## Rat left supraspinatus muscle lipids 30 days after rotator cuff tear compared with day 0

Rats had their supraspinatus tendons torn surgically, and the left muscle was taken 30 days after the tear or at the time of surgery (day 0). In the weeks after a rotator cuff tear the muscle atrophies and fat accumulates between and within fibres. Lipids from whole muscle were compared by reversed-phase LC-MS in negative ion mode.

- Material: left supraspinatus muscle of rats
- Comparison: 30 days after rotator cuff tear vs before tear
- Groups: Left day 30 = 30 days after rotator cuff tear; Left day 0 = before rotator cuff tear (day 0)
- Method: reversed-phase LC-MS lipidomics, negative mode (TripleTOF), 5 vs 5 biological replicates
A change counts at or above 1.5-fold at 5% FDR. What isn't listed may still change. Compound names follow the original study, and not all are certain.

Of 288 compounds tested, 31 were higher and 40 lower in “Left day 30” than in “Left day 0”.

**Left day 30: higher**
- PC 34:4: 5.1x
- PS 38:3: 3.9x
- PE 32:1: 3.6x
- PI 36:1: 3.2x
- PS 34:1: 2.9x
- PS 38:4: 2.9x
- CL 78:9: 2.6x
- CL 66:1: 2.5x
- PE 36:5: 2.4x
- PE P-36:5: 2.3x
- PE 34:3: 2.3x
- PI 38:5: 2.3x
- PS 36:2: 2.2x
- PG 36:3: 2.2x
- PS 36:1: 2.2x
- PE P-38:4: 2.1x
- CL 70:5: 2.1x
- PE P-36:4: 2.1x
- PG 32:1: 2.1x
- PG 40:7: 2.1x
- PE P-34:3: 1.9x
- PI 36:2: 1.9x
- PE 34:1: 1.9x
- PE 38:7: 1.9x
- PS 40:5: 1.9x
- PC 32:1: 1.9x
- PE P-38:3: 1.7x
- PE 38:5: 1.7x
- PS 40:4: 1.7x
- PE 36:3: 1.7x
- PE 36:1: 1.5x

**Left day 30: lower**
- PC 33:3: 4.7x
- CL 84:15: 4.2x
- CL 80:10: 4.1x
- CL 76:10: 3.7x
- CL 84:13: 3.6x
- CL 80:8: 3.6x
- CL 78:12: 3.3x
- CL 72:8: 3.2x
- PC 39:6: 3.1x
- CL 74:10: 2.8x
- PC 40:6: 2.8x
- PE 41:6: 2.8x
- CL 76:12: 2.8x
- CL 76:8: 2.5x
- CL 82:9: 2.5x
- CL 82:15: 2.5x
- CL 82:17: 2.4x
- CL 82:11: 2.3x
- PC 38:6: 2.2x
- CL 76:11: 2.2x
- CL 86:13: 2.2x
- PA 42:4: 2.1x
- CL 82:8: 2.1x
- PE P-35:0: 2.1x
- PE 39:6: 2x
- PE 40:9: 2x
- PE 40:5: 1.9x
- PS 41:6: 1.9x
- PC 40:7: 1.9x
- PE 40:6: 1.8x
- CL 80:7: 1.8x
- PE 37:6: 1.8x
- PC 37:6: 1.8x
- PC 37:4: 1.8x
- CL 80:9: 1.8x
- CL 82:7: 1.7x
- PE 40:8: 1.7x
- PC 34:0: 1.6x
- CL 84:11: 1.6x
- PC 40:5: 1.5x

Cardiolipins make up most of the decreases, for example CL 84:15, CL 80:10 and CL 76:10, pointing to reduced mitochondrial membrane. Several PUFA-rich PC species such as PC 38:6 and PC 40:6 also fall, while PS, PI and plasmalogen PE species rise. The compared groups come from different animals.